Basic leucine zipper transcriptional factor ATF-like 2 (BATF2) in Homo sapiens

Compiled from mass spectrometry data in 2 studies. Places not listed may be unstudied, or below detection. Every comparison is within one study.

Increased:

• interferon gamma vs untreated, in cultured human brain endothelial cells: quantified only in Brain IFNγ (n=3)
• interferon gamma vs untreated, in cultured human cardiac endothelial cells: quantified only in Cardiac IFNγ (n=3)
• interferon gamma vs untreated, in cultured human kidney endothelial cells: quantified only in Kidney IFNγ (n=3)
• IFN-γ (24 h) vs no IFN-γ, both with negative control siRNA, in human NCI-H1944 lung adenocarcinoma cells: 2.4× (n=3)
• IFN-γ (48 h) vs no IFN-γ, both with negative control siRNA, in human NCI-H1944 lung adenocarcinoma cells: 2.2× (n=3)
• IFN-γ (24 h) vs no IFN-γ, both with PTP4A1 siRNA, in human NCI-H1944 lung adenocarcinoma cells: 3.8× (n=3)
• IFN-γ (48 h) vs no IFN-γ, both with PTP4A1 siRNA, in human NCI-H1944 lung adenocarcinoma cells: 3.2× (n=3)